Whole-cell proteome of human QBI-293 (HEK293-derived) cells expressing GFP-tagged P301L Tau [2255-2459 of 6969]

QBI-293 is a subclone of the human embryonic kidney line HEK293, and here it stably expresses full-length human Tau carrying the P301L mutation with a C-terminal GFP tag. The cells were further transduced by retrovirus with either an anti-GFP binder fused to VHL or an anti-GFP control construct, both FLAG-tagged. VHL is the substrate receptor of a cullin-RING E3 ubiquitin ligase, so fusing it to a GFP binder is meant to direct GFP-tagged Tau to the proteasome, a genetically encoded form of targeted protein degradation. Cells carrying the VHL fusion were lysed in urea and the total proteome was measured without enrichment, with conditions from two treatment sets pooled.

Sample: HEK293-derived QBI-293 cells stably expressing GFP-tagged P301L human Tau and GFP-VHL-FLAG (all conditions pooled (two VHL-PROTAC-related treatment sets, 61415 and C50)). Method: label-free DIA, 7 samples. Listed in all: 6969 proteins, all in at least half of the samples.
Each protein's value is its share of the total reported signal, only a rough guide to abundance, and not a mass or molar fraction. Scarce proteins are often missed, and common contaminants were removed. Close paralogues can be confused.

  E3 ubiquitin-protein ligase HECTD1 (HECTD1)  54 ppm
  Phosphatidylinositol-3-phosphatase SAC1 (SACM1L)  54 ppm
  Golgi phosphoprotein 3 (GOLPH3)  54 ppm
  7SK snRNA methylphosphate capping enzyme (MEPCE)  54 ppm
  Protein transport protein Sec23B (SEC23B)  54 ppm
  Calcium/calmodulin-dependent protein kinase type II subunit delta (CAMK2D)  54 ppm
  Tubulin beta-4A chain (TUBB4A)  54 ppm
  Coiled-coil domain-containing protein 25 (CCDC25)  54 ppm
  DDB1- and CUL4-associated factor 16 (DCAF16)  54 ppm
  SNARE-associated protein Snapin (SNAPIN)  54 ppm
  Kinetochore protein Spc24 (SPC24)  54 ppm
  Immunity-related GTPase family Q protein (IRGQ)  53 ppm
  Casein kinase I isoform epsilon (CSNK1E)  53 ppm
  DNA-directed RNA polymerase III subunit RPC4 (POLR3D)  53 ppm
  Unconventional myosin-VI (MYO6)  53 ppm
  GA-binding protein alpha chain (GABPA)  53 ppm
  Beta-2-syntrophin (SNTB2)  53 ppm
  Disco-interacting protein 2 homolog B (DIP2B)  53 ppm
  Caspase-8 (CASP8)  53 ppm
  Reticulon-4 (RTN4)  53 ppm
  Basal cell adhesion molecule (BCAM)  53 ppm
  WD repeat and FYVE domain-containing protein 1 (WDFY1)  53 ppm
  Intraflagellar transport protein 27 homolog (IFT27)  53 ppm
  Lysosomal Pro-X carboxypeptidase (PRCP)  53 ppm
  Superkiller complex protein 2 (SKIC2)  53 ppm
  Multifunctional procollagen lysine hydroxylase and glycosyltransferase LH3 (PLOD3)  53 ppm
  Ubiquitin carboxyl-terminal hydrolase 24 (USP24)  53 ppm
  Serine/threonine-protein phosphatase 2A 56 kDa regulatory subunit gamma isoform (PPP2R5C)  53 ppm
  Ras-related protein Rab-9A (RAB9A)  53 ppm
  Small ribosomal subunit protein bS6m (MRPS6)  53 ppm
  Tripeptidyl-peptidase 2 (TPP2)  53 ppm
  DNA dC->dU-editing enzyme APOBEC-3B (APOBEC3B)  53 ppm
  WD repeat-containing protein 46 (WDR46)  53 ppm
  Ragulator complex protein LAMTOR4 (LAMTOR4)  53 ppm
  Lanosterol synthase (LSS)  53 ppm
  D-aminoacyl-tRNA deacylase 1 (DTD1)  53 ppm
  RAD51-associated protein 1 (RAD51AP1)  53 ppm
  ARF GTPase-activating protein GIT1 (GIT1)  53 ppm
  Sperm-associated antigen 7 (SPAG7)  53 ppm
  Sex comb on midleg-like protein 2 (SCML2)  53 ppm
  HBS1-like protein (HBS1L)  53 ppm
  Actin-related protein 2/3 complex subunit 5-like protein (ARPC5L)  53 ppm
  Trafficking protein particle complex subunit 5 (TRAPPC5)  53 ppm
  DNA replication complex GINS protein PSF2 (GINS2)  52 ppm
  BRCA1-associated protein (BRAP)  52 ppm
  Thioredoxin-related transmembrane protein 2 (TMX2)  52 ppm
  Pre-mRNA-splicing factor 38A (PRPF38A)  52 ppm
  ADP-ribosylation factor-like protein 8A (ARL8A/ARL8B)  52 ppm
  Targeting protein for Xklp2 (TPX2)  52 ppm
  Multivesicular body subunit 12A (MVB12A)  52 ppm
  Serine/threonine-protein kinase VRK1 (VRK1)  52 ppm
  Regulation of nuclear pre-mRNA domain-containing protein 1A (RPRD1A)  52 ppm
  H/ACA ribonucleoprotein complex subunit 3 (NOP10)  52 ppm
  Small ribosomal subunit protein uS7m (MRPS7)  52 ppm
  Pre-mRNA-processing factor 17 (CDC40)  52 ppm
  Gamma-enolase (ENO2)  52 ppm
  Small ribosomal subunit protein mS39 (PTCD3)  52 ppm
  Fumarylacetoacetase (FAH)  52 ppm
  Enoyl-CoA delta isomerase 2 (ECI2)  52 ppm
  Core-binding factor subunit beta (CBFB)  52 ppm
  Nuclear envelope integral membrane protein 1 (NEMP1)  52 ppm
  Probable ATP-dependent RNA helicase DDX52 (DDX52)  52 ppm
  Trafficking protein particle complex subunit 1 (TRAPPC1)  52 ppm
  Zinc finger CCCH domain-containing protein 14 (ZC3H14)  52 ppm
  Dynactin subunit 5 (DCTN5)  52 ppm
  BRISC and BRCA1-A complex member 2 (BABAM2)  52 ppm
  Small ribosomal subunit protein mS40 (MRPS18B)  52 ppm
  Telomerase RNA component interacting RNase (TRIR)  52 ppm
  Dolichol-phosphate mannosyltransferase subunit 3 (DPM3)  52 ppm
  Cytoplasmic FMR1-interacting protein 2 (CYFIP2)  52 ppm
  Protein FAM91A1 (FAM91A1)  52 ppm
  Metaxin-2 (MTX2)  52 ppm
  tRNA N6-adenosine threonylcarbamoyltransferase, mitochondrial (OSGEPL1)  52 ppm
  Short coiled-coil protein (SCOC)  52 ppm
  E3 ubiquitin-protein ligase UBR5 (UBR5)  52 ppm
  ESF1 homolog (ESF1)  52 ppm
  Regulator of microtubule dynamics protein 1 (RMDN1)  51 ppm
  Choline kinase alpha (CHKA)  51 ppm
  Translation machinery-associated protein 7 (TMA7)  51 ppm
  Translation initiation factor eIF2B subunit beta (EIF2B2)  51 ppm
  Glutamyl-tRNA(Gln) amidotransferase subunit C, mitochondrial (GATC)  51 ppm
  DNA-directed RNA polymerase I subunit RPA34 (POLR1G)  51 ppm
  Tropomodulin-3 (TMOD3)  51 ppm
  SUZ RNA-binding domain-containing (SZRD1)  51 ppm
  Ribosome quality control complex subunit TCF25 (TCF25)  51 ppm
  Golgi reassembly-stacking protein 2 (GORASP2)  51 ppm
  Dephospho-CoA kinase domain-containing protein (DCAKD)  51 ppm
  CWF19-like protein 1 (CWF19L1)  51 ppm
  Nuclear receptor-binding protein (NRBP1)  51 ppm
  Exocyst complex component 2 (EXOC2)  51 ppm
  Probable ATP-dependent RNA helicase DDX56 (DDX56)  51 ppm
  Large ribosomal subunit protein uL1m (MRPL1)  51 ppm
  Rho guanine nucleotide exchange factor 1 (ARHGEF1)  51 ppm
  Polyribonucleotide 5'-hydroxyl-kinase Clp1 (CLP1)  51 ppm
  Rac GTPase-activating protein 1 (RACGAP1)  51 ppm
  Paralemmin-1 (PALM)  51 ppm
  Dynactin subunit 3 (DCTN3)  51 ppm
  Nuclear RNA export factor 1 (NXF1)  51 ppm
  Procathepsin L (CTSL)  51 ppm
  Oligosaccharyltransferase complex subunit OSTC (OSTC)  51 ppm
  Chronophin (PDXP)  51 ppm
  Translation machinery-associated protein 16 (TMA16)  51 ppm
  Fanconi anemia group I protein (FANCI)  51 ppm
  Zinc finger CCCH-type antiviral protein 1 (ZC3HAV1)  51 ppm
  Clathrin interactor 1 (CLINT1)  51 ppm
  Pseudouridylate synthase 7 homolog (PUS7)  51 ppm
  Alanyl-tRNA editing protein Aarsd1 (AARSD1)  51 ppm
  MTOR-associated protein MEAK7 (MEAK7)  51 ppm
  Protein O-GlcNAcase (OGA)  51 ppm
  Insulin-degrading enzyme (IDE)  51 ppm
  DDB1- and CUL4-associated factor 13 (DCAF13)  51 ppm
  Protein PRRC1 (PRRC1)  51 ppm
  Midasin (MDN1)  50 ppm
  Phosphatidylinositol transfer protein alpha isoform (PITPNA)  50 ppm
  Histone lysine demethylase PHF8 (PHF8)  50 ppm
  PDZ domain-containing protein GIPC1 (GIPC1)  50 ppm
  Lysosomal alpha-glucosidase (GAA)  50 ppm
  Protein PRRC2B (PRRC2B)  50 ppm
  Beta-adducin (ADD2)  50 ppm
  Lymphoid-specific helicase (HELLS)  50 ppm
  TRPM8 channel-associated factor 1 (TCAF1)  50 ppm
  MKI67 FHA domain-interacting nucleolar phosphoprotein (NIFK)  50 ppm
  Glutaryl-CoA dehydrogenase, mitochondrial (GCDH)  50 ppm
  Metal cation symporter ZIP14 (SLC39A14)  50 ppm
  Signal transducer and activator of transcription 1-alpha/beta (STAT1)  50 ppm
  Cell division control protein 45 homolog (CDC45)  50 ppm
  Peptidyl-prolyl cis-trans isomerase E (PPIE)  50 ppm
  Ceroid-lipofuscinosis neuronal protein 6 (CLN6)  50 ppm
  Ragulator complex protein LAMTOR2 (LAMTOR2)  50 ppm
  Ras-related protein Rab-35 (RAB35)  50 ppm
  PC4 and SFRS1-interacting protein (PSIP1)  50 ppm
  Phosphatidylinositol 3,4,5-trisphosphate 5-phosphatase 2 (INPPL1)  50 ppm
  Ubiquitin-conjugating enzyme E2 T (UBE2T)  50 ppm
  Inactive C-alpha-formylglycine-generating enzyme 2 (SUMF2)  50 ppm
  Exocyst complex component 1 (EXOC1)  50 ppm
  Coiled-coil domain-containing protein 12 (CCDC12)  50 ppm
  RNA helicase aquarius (AQR)  50 ppm
  Calcium-regulated heat-stable protein 1 (CARHSP1)  50 ppm
  Large ribosomal subunit protein mL52 (MRPL52)  50 ppm
  EH domain-containing protein 4 (EHD4)  50 ppm
  Proteasome activator complex subunit 4 (PSME4)  50 ppm
  Ribosomal biogenesis protein LAS1L (LAS1L)  50 ppm
  Pre-mRNA-splicing factor SYF1 (XAB2)  49 ppm
  Adenylate kinase isoenzyme 6 (AK6)  49 ppm
  Myc-associated zinc finger protein (MAZ)  49 ppm
  Adenosine 3'-phospho 5'-phosphosulfate transporter 1 (SLC35B2)  49 ppm
  Serine/threonine-protein phosphatase 4 regulatory subunit 2 (PPP4R2)  49 ppm
  Aspartyl/asparaginyl beta-hydroxylase (ASPH)  49 ppm
  Phosducin-like protein (PDCL)  49 ppm
  C-terminal-binding protein 1 (CTBP1)  49 ppm
  2-methoxy-6-polyprenyl-1,4-benzoquinol methylase, mitochondrial (COQ5)  49 ppm
  Mitochondrial import inner membrane translocase subunit Tim23 (TIMM23)  49 ppm
  Pumilio homolog 3 (PUM3)  49 ppm
  2-oxoglutarate dehydrogenase complex component E1 (OGDH)  49 ppm
  HCLS1-binding protein 3 (HS1BP3)  49 ppm
  60S ribosomal export protein NMD3 (NMD3)  49 ppm
  Acyl-protein thioesterase 2 (LYPLA2)  49 ppm
  Charged multivesicular body protein 3 (CHMP3)  49 ppm
  Sideroflexin-4 (SFXN4)  49 ppm
  Protein PAT1 homolog 1 (PATL1)  49 ppm
  Pogo transposable element with ZNF domain (POGZ)  49 ppm
  Protein kinase C alpha type (PRKCA)  49 ppm
  Rab3 GTPase-activating protein catalytic subunit (RAB3GAP1)  49 ppm
  Pre-mRNA-processing factor 40 homolog A (PRPF40A)  49 ppm
  Small ribosomal subunit protein mS31 (MRPS31)  49 ppm
  V-type proton ATPase subunit F (ATP6V1F)  49 ppm
  NADH dehydrogenase [ubiquinone] 1 alpha subcomplex subunit 10, mitochondrial (NDUFA10)  49 ppm
  Ribonuclease P protein subunit p30 (RPP30)  49 ppm
  Ubiquitin-associated domain-containing protein 2 (UBAC2)  49 ppm
  5'-nucleotidase domain-containing protein 2 (NT5DC2)  49 ppm
  Carnitine O-palmitoyltransferase 2, mitochondrial (CPT2)  49 ppm
  N-alpha-acetyltransferase 35, NatC auxiliary subunit (NAA35)  48 ppm
  Eukaryotic translation initiation factor 4E type 2 (EIF4E2)  48 ppm
  Activator of basal transcription 1 (ABT1)  48 ppm
  Gelsolin (GSN)  48 ppm
  Protein CIP2A (CIP2A)  48 ppm
  Nucleolar protein 11 (NOL11)  48 ppm
  BTB/POZ domain-containing protein KCTD12 (KCTD12)  48 ppm
  Cyclin-G-associated kinase (GAK)  48 ppm
  Adenosine 5'-monophosphoramidase HINT2 (HINT2)  48 ppm
  Leucine zipper protein 1 (LUZP1)  48 ppm
  Hepatocyte growth factor-regulated tyrosine kinase substrate (HGS)  48 ppm
  Small ribosomal subunit protein uS14m (MRPS14)  48 ppm
  Large ribosomal subunit protein uL18m (MRPL18)  48 ppm
  DNA-directed RNA polymerase II subunit RPB4 (POLR2D)  48 ppm
  RNA polymerase II-associated factor 1 homolog (PAF1)  48 ppm
  Uracil-DNA glycosylase (UNG)  48 ppm
  Protein transport protein Sec24B (SEC24B)  48 ppm
  STAGA complex 65 subunit gamma (SUPT7L)  48 ppm
  Protein IWS1 homolog (IWS1)  48 ppm
  Large ribosomal subunit protein mL43 (MRPL43)  48 ppm
  Dehydrogenase/reductase SDR family member 7 (DHRS7)  48 ppm
  Protein BRICK1 (BRK1)  48 ppm
  Pre-mRNA-splicing regulator WTAP (WTAP)  48 ppm
  Serine/threonine-protein kinase N2 (PKN2)  48 ppm
  Sodium/potassium-transporting ATPase subunit beta-1 (ATP1B1)  48 ppm
  TAU-GFP  48 ppm
  Dedicator of cytokinesis protein 7 (DOCK7)  48 ppm
  Chromatin accessibility complex protein 1 (CHRAC1)  48 ppm
  Nischarin (NISCH)  48 ppm
  Centrosomal protein of 55 kDa (CEP55)  48 ppm
  Partitioning defective 6 homolog beta (PARD6B)  48 ppm
  M-phase phosphoprotein 6 (MPHOSPH6)  47 ppm
  Ras-related protein Rab-13 (RAB13)  47 ppm
  Endoplasmic reticulum resident protein 29 (ERP29)  47 ppm